DBN1, Drebrin 1, Bos taurus

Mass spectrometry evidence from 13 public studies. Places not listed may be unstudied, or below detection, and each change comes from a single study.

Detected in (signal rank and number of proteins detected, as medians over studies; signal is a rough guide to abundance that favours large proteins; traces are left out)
- granulosa cells — rank 180 of 4100 (1 study)
- arcuate nucleus — rank 300 of 4300 (1 study)
- blastocyst — rank 290 of 2300 (1 study)
- myoblasts — rank 460 of 4800 (1 study)
- cerebral cortex — rank 290 of 1200 (1 study)
- MDBK cells — rank 500 of 3100 (1 study)
- MDBK cells (Bos taurus with Caprine alphaherpesvirus 1) — rank 590 of 3100 (1 study)
- testis — rank 700 of 4400 (1 study)
- endometrial epithelial cells — rank 510 of 1700 (1 study)
- corpus luteum — rank 620 of 1700 (1 study)
- rumen epithelium — rank 1200 of 3000 (1 study)
- anterior pituitary — rank 1700 of 3800 (1 study)
- kidney — rank 2500 of 5200 (1 study)

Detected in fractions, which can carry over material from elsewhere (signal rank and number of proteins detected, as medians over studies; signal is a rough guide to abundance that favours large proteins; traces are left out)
- oviduct, decellularized extracellular matrix — rank 220 of 2500 (1 study)
- ovarian medulla, decellularized extracellular matrix — rank 280 of 2200 (1 study)
- ovarian cortex, decellularized extracellular matrix — rank 320 of 1900 (1 study)

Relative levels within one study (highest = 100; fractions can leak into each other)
- oviduct decellularized extracellular matrix 100, ovarian medulla decellularized extracellular matrix 81, ovarian cortex decellularized extracellular matrix 60, endometrium decellularized extracellular matrix 26

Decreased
- estrous cycle day 8-12 vs day 5-7 — corpus luteum of German Fleckvieh dairy cows — 2.5× (n=8)

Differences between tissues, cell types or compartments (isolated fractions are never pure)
- endometrium vs oviduct — Bos taurus decellularized extracellular matrix — 3.7× lower (n=10)